**RPS17, Small ribosomal subunit protein eS17 in Homo sapiens (entries 1 to 297 of 1190)**

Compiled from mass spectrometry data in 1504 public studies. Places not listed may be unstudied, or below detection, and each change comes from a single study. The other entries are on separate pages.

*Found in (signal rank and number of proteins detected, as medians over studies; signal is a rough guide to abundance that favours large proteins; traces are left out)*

  skin organoid epidermis | rank 53 of 7100 (1 study)
  SCaBER cells | rank 62 of 5400 (1 study)
  HMEC-1 cells | rank 52 of 3300 (1 study)
  double-positive cells | rank 71 of 5800 (1 study)
  BT40 cells | rank 65 of 4600 (1 study)
  ChiPS4 cells | rank 61 of 3900 (1 study)
  neurons | rank 75 of 5800 (1 study)
  microglia | rank 87 of 7200 (1 study)
  telencephalic organoids | rank 89 of 5900 (1 study)
  KM12C cells | rank 120 of 6800 (1 study)
  epithelial cells | rank 78 of 2900 (1 study)
  EGI-1 cells | rank 110 of 5800 (1 study)
  SK-MEL-239 cells | rank 100 of 4700 (1 study)
  Huh-7 Lunet cells | rank 79 of 2700 (1 study)
  Huh7 xenograft tumor (Homo sapiens with Mus musculus) | rank 110 of 4400 (1 study)
  QBI-293 cells | rank 140 of 7000 (1 study)
  SK-N-BE(2)-C cells | rank 120 of 4700 (1 study)
  MFM223 and MDA-MB-231 cells | rank 140 of 6900 (1 study)
  HCC1937 cells | rank 110 of 4100 (1 study)
  teratoma | rank 110 of 3400 (1 study)
  293T cells (Homo sapiens with Severe acute respiratory syndrome coronavirus 2) | rank 160 of 7600 (1 study)
  MD55A3 cells | rank 160 of 7700 (1 study)
  SK-MEL-147 cells | rank 170 of 8000 (1 study)
  blastocyst | rank 150 of 5800 (1 study)
  KM12SM cells | rank 170 of 6700 (1 study)
  diffuse intrinsic pontine glioma cells | rank 110 of 2600 (1 study)
  glioma stem cells | rank 180 of 7000 (3 studies, 120 to 570)
  BLM cells | rank 190 of 7700 (1 study)
  A431 cells | rank 190 of 7900 (3 studies, 130 to 350)
  adipose-derived stem cells | rank 120 of 3100 (1 study)
  H9 embryonic stem cells | rank 150 of 4600 (1 study)
  cultured breast cell line | rank 190 of 6900 (1 study)
  bone marrow mesenchymal progenitor cells | rank 140 of 3500 (1 study)
  HFFF-TERT fibroblasts (Homo sapiens with human cytomegalovirus) | rank 180 of 5800 (1 study)
  Huh7 cells (Homo sapiens with Zika virus) | rank 100 of 1800 (1 study)
  ES-2 cells | rank 170 of 4800 (1 study)
  MDA-MB-415 cells | rank 160 of 4000 (1 study)
  HFFF2 cells (Homo sapiens with Human betaherpesvirus 5) | rank 210 of 6800 (1 study)
  bronchial epithelial cells (Homo sapiens with Severe acute respiratory syndrome-related coronavirus) | rank 180 of 5400 (1 study)
  neural stem cells | rank 230 of 8400 (2 studies, 210 to 250)
  cancer cell lines | rank 210 of 6900 (2 studies, 48 to 380)
  hTERT RPE-1 cells | rank 220 of 7100 (3 studies, 160 to 660)
  iPSC-derived midbrain progenitor cells | rank 210 of 6700 (1 study)
  IGROV1 cells | rank 190 of 5200 (1 study)
  SQ20B cells | rank 150 of 3200 (1 study)
  mammary xenograft tumor (Homo sapiens with Mus musculus) | rank 240 of 8100 (1 study)
  RPE1 cells | rank 140 of 3000 (6 studies, 86 to 280)
  HT-1080 cells | rank 180 of 4600 (4 studies, 74 to 370)
  bronchial epithelial cells (Homo sapiens with Severe acute respiratory syndrome coronavirus 2) | rank 190 of 5400 (1 study)
  brain endothelial cells | rank 240 of 8500 (1 study)
  kidney endothelial cells | rank 240 of 8500 (1 study)
  HGEK-16 gingival keratinocytes (Homo sapiens with Aggregatibacter aphrophilus with Aggregatibacter actinomycetemcomitans) | rank 150 of 3300 (1 study)
  SNU-475 cells | rank 85 of 1000 (1 study)
  low-grade serous ovarian carcinoma cell lines | rank 200 of 5500 (1 study)
  induced hepatocytes | rank 210 of 5900 (1 study)
  iPSC-derived neurons | rank 220 of 6600 (5 studies, 100 to 620)
  A375R cells | rank 210 of 5600 (1 study)
  SiHa cells (Homo sapiens with Human papillomavirus type 16) | rank 170 of 3900 (1 study)
  pericytes (Homo sapiens with Severe acute respiratory syndrome coronavirus 2) | rank 230 of 6500 (1 study)
  WPMY-1 cells | rank 160 of 3100 (1 study)
  JHOC-5 cells | rank 240 of 6900 (2 studies, 210 to 260)
  JSQ-3 cells | rank 160 of 3300 (1 study)
  prostate cancer cells | rank 240 of 7100 (3 studies, 190 to 480)
  SD-1 cells | rank 220 of 5700 (1 study)
  Ramos cells | rank 200 of 4500 (5 studies, 140 to 330)
  trophectoderm stem cells | rank 160 of 3000 (1 study)
  143B cells | rank 200 of 4500 (1 study)
  MV4-11 cells | rank 230 of 6300 (6 studies, 140 to 340)
  melanoma tumor | rank 150 of 2700 (1 study)
  NIH:OVCAR-3 cells | rank 210 of 4900 (1 study)
  astrocytes (Homo sapiens with Human immunodeficiency virus 1 with Severe acute respiratory syndrome coronavirus 2) | rank 220 of 5600 (1 study)
  WM-266-4 cells | rank 150 of 2500 (1 study)
  A549-ACE2 cells (Homo sapiens with Severe acute respiratory syndrome-related coronavirus) | rank 230 of 5700 (1 study)
  293T cells | rank 220 of 5400 (2 studies, 150 to 290)
  pericytes (Homo sapiens with Human immunodeficiency virus 1 with Severe acute respiratory syndrome coronavirus 2) | rank 240 of 6500 (1 study)
  RD cells | rank 270 of 7700 (2 studies, 200 to 340)
  A549 cells (Homo sapiens with Severe acute respiratory syndrome coronavirus 2) | rank 200 of 4100 (4 studies, 82 to 510)
  cultured cancer cells | rank 280 of 8300 (1 study)
  cytotrophoblast progenitor cells | rank 170 of 2900 (1 study)
  SK-MEL-2 cells | rank 250 of 6600 (1 study)
  AMO-1 cells | rank 200 of 3900 (2 studies, 180 to 210)
  lung endothelial cells | rank 290 of 8500 (1 study)
  Huh7 cells | rank 260 of 6900 (13 studies, middle half 130 to 460)
  blood outgrowth endothelial cells | rank 290 of 8300 (1 study)
  astrocytes (Homo sapiens with Severe acute respiratory syndrome coronavirus 2) | rank 240 of 5600 (1 study)
  fibroblasts (Homo sapiens with Human betaherpesvirus 5) | rank 260 of 6900 (1 study)
  SU.86.86 cells | rank 280 of 7900 (1 study)
  enteroids | rank 250 of 6300 (1 study)
  liver endothelial cells | rank 290 of 8400 (1 study)
  gastric cancer cell lines | rank 280 of 7500 (1 study)
  BeWo b30 cells | rank 200 of 4000 (1 study)
  jejunal enteroids | rank 260 of 6700 (1 study)
  1321N1 cells | rank 340 of 11000 (1 study)
  Jurkat cells | rank 240 of 5600 (19 studies, middle half 180 to 400)
  IMR-32 cells | rank 180 of 3200 (1 study)
  liver sinusoidal endothelial cells | rank 270 of 6800 (1 study)
  aortic smooth muscle cells | rank 240 of 5300 (1 study)
  HGEK-16 gingival keratinocytes (Homo sapiens with Aggregatibacter aphrophilus) | rank 190 of 3300 (1 study)
  iPSC-derived cardiomyocyte differentiation culture | rank 220 of 4400 (1 study)
  AML blasts | rank 260 of 5800 (2 studies, 240 to 280)
  A2780 cells | rank 260 of 6100 (4 studies, 83 to 480)
  trophectoderm-like cells | rank 320 of 8600 (1 study)
  CD34+ hematopoietic stem/progenitor cells | rank 280 of 7000 (1 study)
  OCI cells | rank 180 of 2900 (1 study)
  LPS141 cells | rank 280 of 6600 (1 study)
  HGEK-16 gingival keratinocytes | rank 190 of 3100 (1 study)
  OVCAR-8 cells | rank 270 of 6000 (3 studies, 180 to 590)
  T-REx-293 cells | rank 290 of 7100 (2 studies, 200 to 390)
  MKN cells | rank 160 of 2200 (1 study)
  AML cells | rank 270 of 6000 (3 studies, 110 to 650)
  hematopoietic stem cells | rank 210 of 3500 (1 study)
  HGEK-16 gingival keratinocytes (Homo sapiens with Aggregatibacter actinomycetemcomitans) | rank 200 of 3300 (1 study)
  SK-HEP-1 cells | rank 220 of 3600 (1 study)
  Flp-In T-REx 293 cells | rank 330 of 8300 (1 study)
  valve interstitial cells | rank 310 of 7600 (1 study)
  HEL92.1.7 cells | rank 280 of 5800 (1 study)
  cardiac endothelial cells | rank 340 of 8400 (1 study)
  U1 cells (Homo sapiens with Human immunodeficiency virus 1) | rank 290 of 6400 (1 study)
  urothelial cells (Homo sapiens with BK polyomavirus) | rank 320 of 7500 (1 study)
  fibroblasts (Homo sapiens with human cytomegalovirus) | rank 300 of 6600 (1 study)
  HBEC3-KT cells | rank 250 of 4600 (1 study)
  urothelial cells | rank 320 of 7500 (1 study)
  451Lu cells | rank 240 of 4000 (1 study)
  HFFF2 cells | rank 310 of 6700 (1 study)
  HFE cells | rank 150 of 1700 (1 study)
  HEK293T cells (Homo sapiens with Severe acute respiratory syndrome coronavirus 2) | rank 270 of 5200 (1 study)
  SK-N-BE(2) cells | rank 310 of 6600 (2 studies, 200 to 410)
  SK-MEL-28 cells | rank 320 of 7000 (2 studies, 240 to 390)
  GP2d cells | rank 300 of 6200 (1 study)
  KYSE-270 cells | rank 340 of 8300 (1 study)
  WM239A cells | rank 320 of 7200 (1 study)
  cancer-associated fibroblasts | rank 310 of 6700 (2 studies, 260 to 360)
  MUTZ-3 cells | rank 250 of 4200 (1 study)
  H4 neuroglioma cells | rank 220 of 3500 (1 study)
  Huh7 cells (Homo sapiens with Dengue virus) | rank 160 of 1800 (1 study)
  OV81.2 cells | rank 320 of 7200 (1 study)
  Merkel cell carcinoma xenograft tumor (Homo sapiens with Mus musculus) | rank 400 of 11000 (1 study)
  lymphoma cell lines | rank 370 of 9100 (1 study)
  A549 cells | rank 300 of 6200 (29 studies, middle half 240 to 560)
  hCMEC/D3 cells | rank 280 of 5500 (2 studies, 230 to 340)
  induced pluripotent stem cells | rank 320 of 6700 (19 studies, middle half 230 to 460)
  CD34+ bone marrow cells | rank 250 of 4100 (1 study)
  hepatic progenitor cells | rank 220 of 3400 (1 study)
  NUGC cells | rank 180 of 2200 (1 study)
  hESC-derived organoids | rank 330 of 7200 (1 study)
  HEK293 cells | rank 290 of 5500 (52 studies, middle half 210 to 470)
  OVSAHO cells | rank 280 of 5000 (1 study)
  NCI-H1650 cells | rank 230 of 3300 (1 study)
  A549-ACE2 cells | rank 300 of 5700 (3 studies, 240 to 2800)
  renal proximal tubular epithelial cells | rank 340 of 7500 (1 study)
  cultured adipocytes | rank 300 of 6000 (1 study)
  peripheral blood leukemia cells | rank 300 of 5600 (3 studies, 210 to 380)
  NCI-H2030 cells | rank 300 of 5600 (2 studies, 280 to 320)
  mobilized peripheral blood CD34+ cells | rank 360 of 8300 (1 study)
  intestinal epithelial cell monolayers | rank 300 of 5500 (1 study)
  H460 cells | rank 280 of 4800 (2 studies, 260 to 290)
  LS174T cells | rank 270 of 4700 (2 studies, 200 to 350)
  OE33 cells | rank 270 of 4600 (2 studies)
  MM6 cells | rank 310 of 5900 (1 study)
  aortic endothelial cells | rank 320 of 6100 (2 studies, 260 to 370)
  Huh7 cells (Homo sapiens with Severe acute respiratory syndrome coronavirus 2) | rank 310 of 5900 (2 studies, 230 to 390)
  neuroblastoma cells | rank 190 of 2300 (2 studies, 92 to 300)
  triple-negative breast cancer cells | rank 190 of 2300 (1 study)
  rectal cancer | rank 260 of 4000 (1 study)
  pericytes | rank 330 of 6500 (1 study)
  neural progenitor cells | rank 310 of 5700 (5 studies, 94 to 1700)
  C-28/I2 cells | rank 250 of 3800 (1 study)
  Caki-1 cells | rank 190 of 2200 (3 studies, 140 to 540)
  SKM-1 cells | rank 320 of 6000 (1 study)
  THP-1 cells (Homo sapiens with Mycobacterium marinum) | rank 230 of 3100 (1 study)
  UT-7 cells | rank 320 of 5900 (1 study)
  LS1034 cells | rank 360 of 7900 (1 study)
  renal proximal tubular epithelial cells (Homo sapiens with BK polyomavirus) | rank 360 of 7500 (1 study)
  A549 cells (Homo sapiens with Influenza B virus) | rank 300 of 5300 (1 study)
  OPM-2 cells | rank 370 of 8100 (1 study)
  hepatic stellate cells | rank 330 of 6400 (1 study)
  DAOY cells | rank 320 of 5900 (2 studies, 240 to 400)
  U937 cells | rank 300 of 5400 (6 studies, 200 to 940)
  RCC4 cells | rank 330 of 6300 (1 study)
  iPSC-derived myoblasts | rank 320 of 5700 (1 study)
  A549-ACE2 cells (Homo sapiens with Severe acute respiratory syndrome coronavirus 2) | rank 320 of 5700 (3 studies, 230 to 2900)
  SCC-25 cells | rank 240 of 3300 (1 study)
  OECM-1 cells | rank 340 of 6700 (1 study)
  HCT116 cells | rank 300 of 4900 (33 studies, middle half 240 to 440)
  A375 cells | rank 310 of 5500 (15 studies, middle half 200 to 410)
  SIG-M5 cells | rank 320 of 5800 (1 study)
  MelJuSo cells | rank 300 of 5000 (2 studies, 200 to 400)
  H226 cells | rank 240 of 3100 (1 study)
  bone marrow reticulocytes | rank 180 of 1700 (1 study)
  HUVEC-CS cells | rank 330 of 5900 (1 study)
  brainstem organoids | rank 230 of 3000 (1 study)
  SW620 cells | rank 300 of 5000 (6 studies, 130 to 1400)
  OCI-AML5 cells | rank 330 of 5900 (1 study)
  GAMG cells | rank 360 of 7000 (2 studies, 290 to 420)
  A431/CCKBR cells | rank 250 of 3500 (1 study)
  HepAD38 cells | rank 280 of 4400 (1 study)
  SEM cells | rank 390 of 8100 (1 study)
  oral squamous cell carcinoma | rank 290 of 4600 (1 study)
  HK-2 cells | rank 290 of 4600 (2 studies, 210 to 370)
  KURAMOCHI cells | rank 310 of 5100 (1 study)
  H1792 cells | rank 230 of 2900 (1 study)
  HEK293T cells | rank 300 of 4700 (48 studies, middle half 190 to 430)
  NT2-D1 cells | rank 300 of 4800 (1 study)
  BJ-5ta cells | rank 350 of 6400 (1 study)
  leukemic stem/progenitor cells | rank 390 of 7800 (1 study)
  HUVEC | rank 340 of 6000 (7 studies, 200 to 560)
  iPSC-derived cardiac cells | rank 360 of 6800 (1 study)
  skin tumor | rank 350 of 6500 (1 study)
  SK-OV-3 cells | rank 260 of 3400 (6 studies, 15 to 480)
  KBM-7 cells | rank 390 of 7500 (1 study)
  Huh7 cells (Homo sapiens with Poliovirus) | rank 190 of 1800 (1 study)
  SET-2 cells | rank 350 of 5900 (1 study)
  epidermis of skin equivalent | rank 270 of 3700 (1 study)
  Huh7 cells (Homo sapiens with SARS coronavirus) | rank 360 of 6500 (1 study)
  retinal pigment epithelium | rank 380 of 7100 (1 study)
  LP-1 cells | rank 410 of 8100 (1 study)
  keratinocytes | rank 290 of 4100 (6 studies, 140 to 560)
  KG-1 cells | rank 360 of 6000 (1 study)
  Caco-2 cells (Homo sapiens with Severe acute respiratory syndrome coronavirus 2) | rank 330 of 5100 (4 studies, 210 to 1100)
  Huh1 cells | rank 350 of 5900 (2 studies, 110 to 590)
  iPSC-derived endothelial cells | rank 380 of 6700 (1 study)
  HEK293A cells | rank 300 of 4400 (1 study)
  LS180 cells | rank 480 of 11000 (1 study)
  JeKo-1 cells | rank 340 of 5500 (1 study)
  H1688 cells | rank 220 of 2200 (1 study)
  COR-L24 cells | rank 430 of 8500 (1 study)
  OCI-AML2 cells | rank 340 of 5200 (2 studies, 290 to 390)
  SaOS-2 cells | rank 340 of 5400 (2 studies, 330 to 360)
  PSN1 cells | rank 440 of 8900 (1 study)
  Calu-3 cells (Homo sapiens with Severe acute respiratory syndrome coronavirus 2) | rank 410 of 7400 (4 studies, 230 to 1300)
  MOLT-4 cells | rank 350 of 5600 (2 studies, 310 to 400)
  OCI-AML3 cells | rank 310 of 4300 (3 studies, 150 to 370)
  DLD-1 cells | rank 290 of 3800 (8 studies, middle half 260 to 370)
  PL-21 cells | rank 360 of 5700 (1 study)
  pluripotent stem cells | rank 360 of 5600 (1 study)
  SK-N-SH cells (Homo sapiens with West Nile virus) | rank 270 of 3200 (1 study)
  A1847 cells | rank 320 of 4400 (1 study)
  C3A cells | rank 280 of 3400 (1 study)
  lung microvascular endothelial cells | rank 330 of 4600 (1 study)
  HSC-6 cells | rank 280 of 3200 (1 study)
  HMy2.C1R cells | rank 430 of 7700 (1 study)
  SK-N-SH cells | rank 280 of 3300 (1 study)
  N/TERT keratinocytes | rank 330 of 4700 (1 study)
  pancreatic stellate cells | rank 250 of 2600 (2 studies)
  HFF-1 cells (Homo sapiens with Monkeypox virus) | rank 270 of 3000 (1 study)
  PLB-985 cells | rank 380 of 5900 (1 study)
  H1944 cells | rank 250 of 2700 (1 study)
  RH36 cells | rank 320 of 4300 (1 study)
  THP-1 cells (Homo sapiens with Semliki Forest virus) | rank 340 of 4900 (1 study)
  KG-1a cells | rank 380 of 6000 (1 study)
  SNU-C5 cells (Homo sapiens with Escherichia coli) | rank 470 of 9100 (1 study)
  CD8+ T cells | rank 240 of 2400 (4 studies, 190 to 990)
  CaOV3 cells | rank 350 of 5000 (1 study)
  ACH-3P cells | rank 250 of 2600 (1 study)
  EBC-1 cells | rank 350 of 5000 (2 studies, 210 to 490)
  organotypic epidermis | rank 410 of 6700 (1 study)
  EOL-1 cells | rank 380 of 5900 (1 study)
  MOLM-13 cells | rank 350 of 4800 (4 studies, 53 to 410)
  NCI-H1975 cells | rank 370 of 5500 (2 studies, 210 to 540)
  U2OS cells | rank 350 of 4800 (20 studies, middle half 290 to 660)
  lentoid bodies | rank 470 of 8700 (1 study)
  DKFZ-BT40 cells | rank 380 of 5600 (1 study)
  HaCaT cells (Homo sapiens with Human alphaherpesvirus 1) | rank 390 of 5800 (1 study)
  HSMM-C3 cells | rank 330 of 4100 (1 study)
  SCC61 cells | rank 290 of 3300 (1 study)
  K562 cells | rank 390 of 5800 (23 studies, middle half 260 to 660)
  luminal progenitor cells | rank 390 of 5800 (1 study)
  MM.1S cells | rank 380 of 5600 (8 studies, middle half 270 to 500)
  SNU-C5 cells | rank 460 of 8000 (1 study)
  RS4;11 cells | rank 390 of 5800 (1 study)
  ovarian tumor | rank 440 of 7300 (3 studies, 370 to 680)
  myospheres | rank 260 of 2500 (1 study)
  imBMEP-A cells | rank 310 of 3500 (1 study)
  C1R cells | rank 240 of 2200 (1 study)
  NB4 cells | rank 360 of 4900 (2 studies, 260 to 470)
  pancreas | rank 310 of 3600 (6 studies, 230 to 3000)
  activated CD4+ T cells | rank 310 of 3400 (1 study)
  THP-1 cells | rank 360 of 4800 (16 studies, middle half 200 to 440)
  HT-29 cells | rank 440 of 7100 (6 studies, 89 to 1300)
  AC16 cells | rank 420 of 6500 (2 studies, 410 to 440)
  intervertebral disc (Homo sapiens with Mycobacterium tuberculosis) | rank 200 of 1400 (1 study)
  H1299 cells | rank 460 of 7300 (3 studies, 390 to 800)
  pelvis bone marrow | rank 400 of 5500 (1 study)
  KGN cells | rank 340 of 4100 (3 studies, 330 to 430)
  MDA-MB-231 cells | rank 350 of 4300 (38 studies, middle half 260 to 560)
  HPNE cells | rank 380 of 4900 (1 study)
  Ishikawa cells | rank 400 of 5400 (2 studies, 130 to 660)
  SK-N-BE(2) cells (Homo sapiens with Human alphaherpesvirus 3) | rank 400 of 5600 (1 study)
  CD8+ CAR-T cells | rank 430 of 6400 (1 study)
  intrahepatic cholangiocarcinoma cell lines | rank 280 of 2700 (1 study)
  peripheral blood AML blasts | rank 400 of 5500 (1 study)
  conventional CD4+ T cells | rank 300 of 3000 (1 study)
  myoblasts (Homo sapiens with Zika virus) | rank 310 of 3300 (1 study)
  H1975 cells | rank 300 of 3000 (1 study)
  jejunal mucosa | rank 440 of 6400 (1 study)
  kidney tubular epithelial cells | rank 530 of 9200 (1 study)
  HepG2 cells | rank 420 of 5700 (22 studies, middle half 230 to 520)